== Hsc70-4 Heat shock 70 kDa protein cognate 4, Drosophila melanogaster ==

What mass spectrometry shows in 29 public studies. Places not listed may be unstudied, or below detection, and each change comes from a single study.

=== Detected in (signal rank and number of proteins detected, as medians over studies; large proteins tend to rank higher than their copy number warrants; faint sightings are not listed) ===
testis [#1 of 5700 (1 study)]
S2R+ cells [#6 of 4200 (1 study)]
S2 cells [#4 of 1400 (1 study)]
preblastoderm embryo extract [#6 of 2500 (1 study)]
embryo [#7 of 1600 (1 study)]
prepupa [#25 of 6900 (1 study)]
S2 cells (Drosophila melanogaster with Cricket paralysis virus) [#10 of 750 (2 studies, 4 to 15)]
midgut [#18 of 1400 (3 studies, 12 to 37)]
larva [#35 of 5100 (2 studies, 34 to 36)]
trachea [#14 of 700 (1 study)]
head [#48 of 4600 (4 studies, 12 to 160)]
flight muscle [#45 of 2200 (1 study)]
female reproductive tract [#49 of 1700 (1 study)]
whole body [#70 of 2500 (4 studies, 9 to 120)]
male accessory gland [#58 of 1500 (1 study)]

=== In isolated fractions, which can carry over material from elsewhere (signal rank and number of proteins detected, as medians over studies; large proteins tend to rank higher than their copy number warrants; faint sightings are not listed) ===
S2 cells, lipid droplets [#2 of 4100 (1 study)]
L2-4 cells, membranes [#4 of 3900 (1 study)]
ovarian somatic cells, chromatin [#2 of 690 (1 study)]
L2-4 cells, soluble nuclear extract [#5 of 3800 (1 study)]
L2-4 cells, cytoplasm [#8 of 3300 (1 study)]
embryo, nuclear matrix [#5 of 1300 (1 study)]
L2-4 cells, chromatin [#9 of 3400 (1 study)]
brain, mitochondria [#16 of 2000 (1 study)]
embryo, nucleus [#50 of 3600 (1 study)]
Kc167 cells, nucleus [#50 of 3600 (1 study)]
L2-4 cells, final pellet [#69 of 3300 (1 study)]

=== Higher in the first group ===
P. entomophila infection (6 h) vs uninfected — dissected guts of adult male Drosophila melanogaster — 2.2× (n=5)
P. entomophila infection (16 h) vs uninfected — dissected guts of adult male Drosophila melanogaster — 3× (n=5)
P. entomophila infection (16 h) vs uninfected — dissected guts of adult female Drosophila melanogaster — 4.3× (n=5)
salm knockdown vs wild type — indirect flight muscles of adult Drosophila melanogaster — 2× (n=2)

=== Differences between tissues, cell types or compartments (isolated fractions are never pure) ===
jump muscle vs flight muscle — Drosophila melanogaster — 1.4× higher (n=2)